Title: Lysosomal proton-coupled steroid conjugate and bile acid symporter SLC46A3 (SLC46A3) in Homo sapiens

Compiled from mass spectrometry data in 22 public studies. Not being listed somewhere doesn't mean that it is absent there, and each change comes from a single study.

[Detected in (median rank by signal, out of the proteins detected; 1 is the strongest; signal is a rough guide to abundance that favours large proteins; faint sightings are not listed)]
jejunal enterocytes	#2300 of 6200 (1 study)
hepatocytes	#2300 of 5100 (1 study)
primary hepatocytes	#2300 of 5400 (2 studies, 2100 to 2600)
liver	#2600 of 6100 (3 studies, 1600 to 3900)
jejunal mucosa	#2900 of 6400 (1 study)
SW1463 cells	#3400 of 8600 (1 study)
granulosa cells	#2700 of 5200 (2 studies, 2600 to 2800)
iPSC-derived macrophages	#3600 of 9100 (1 study)
hepatocyte spheroids	#2400 of 3700 (1 study)
iPSC-derived endothelial cells	#3400 of 6700 (1 study)
microglia	#4900 of 7200 (1 study)
HEK293 cells	#5400 of 8100 (1 study)
cardiac endothelial cells	#5600 of 8400 (1 study)
iPSC-derived cardiomyocytes	#7500 of 11000 (1 study)

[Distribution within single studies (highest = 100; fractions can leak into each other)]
hepatocytes 100, Kupffer cells 59, hepatic stellate cells 8, liver sinusoidal endothelial cells 6
COG-LL-394h cells 100, COG-LL-355h cells 60, TALL-104 cells 47, Kasumi-10 cells 40, down to 697 cells 9

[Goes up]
day 7 of differentiation vs day 0 iPSCs — human Ff-I01 iPSCs differentiated into hepatocyte-like cells in 2D culture — 3× (n=3)
day 9 of differentiation vs day 0 iPSCs — human Ff-I01 iPSCs differentiated into hepatocyte-like cells in 2D culture — 2.6× (n=3)
day 11 of differentiation vs day 0 iPSCs — human Ff-I01 iPSCs differentiated into hepatocyte-like cells in 2D culture — 3.6× (n=3)
day 13 of differentiation vs day 0 iPSCs — human Ff-I01 iPSCs differentiated into hepatocyte-like cells in 2D culture — 6.4× (n=3)
day 21 of differentiation vs day 0 iPSCs — human Ff-I01 iPSCs differentiated into hepatocyte-like cells in 2D culture — 5.5× (n=3)
apical-out suspension culture vs Matrigel culture, both in differentiation medium for 6 days — human jejunal enteroids derived from adult stem cells — quantified only in Apical-out enteroids (n=4)

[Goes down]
iPSC 201B7 vs parental dermal fibroblasts — human induced pluripotent stem cells 201B7 vs human dermal fibroblasts HDF1388 in culture — quantified only in Fibroblasts (n=3)
squamous cell carcinoma vs adenocarcinoma — early-stage non-small cell lung cancer tumours — 1.5× (n=32)
large cell neuroendocrine carcinoma vs adenocarcinoma — early-stage non-small cell lung cancer tumours — 1.5× (n=10)
IFN-γ (24 h) vs no IFN-γ, both with negative control siRNA — human NCI-H1944 lung adenocarcinoma cells — 1.4× (n=3)
IFN-γ (48 h) vs no IFN-γ, both with negative control siRNA — human NCI-H1944 lung adenocarcinoma cells — 1.6× (n=3)
IFN-γ (24 h) vs no IFN-γ, both with PTP4A1 siRNA — human NCI-H1944 lung adenocarcinoma cells — 1.3× (n=3)
IFN-γ (48 h) vs no IFN-γ, both with PTP4A1 siRNA — human NCI-H1944 lung adenocarcinoma cells — 1.4× (n=3)

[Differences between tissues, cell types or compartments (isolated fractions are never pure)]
hepatic stellate cells vs hepatocytes — Homo sapiens — 9.9× lower (n=3)
liver sinusoidal endothelial cells vs hepatocytes — Homo sapiens — 17× lower (n=3)